**UDP-glucuronosyltransferase 2A1 (UGT2A1), Homo sapiens**

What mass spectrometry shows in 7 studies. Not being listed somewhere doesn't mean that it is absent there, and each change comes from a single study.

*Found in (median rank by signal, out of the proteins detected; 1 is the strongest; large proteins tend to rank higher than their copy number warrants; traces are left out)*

• olfactory mucosa — rank 730 of 3300 (1 study)
• heart — rank 1300 of 2000 (1 study)
• liver — rank 2700 of 4900 (3 studies, 1500 to 3400)
• hepatocytes — rank 3000 of 4500 (1 study)

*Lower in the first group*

• TNFa-mix vs untreated [human Caco-2 cells]: 2.6-fold (n=6)
• hepatocellular carcinoma tumor vs adjacent non-tumor tissue [liver tissue from patients with hepatocellular carcinoma]: 1.8-fold (n=124)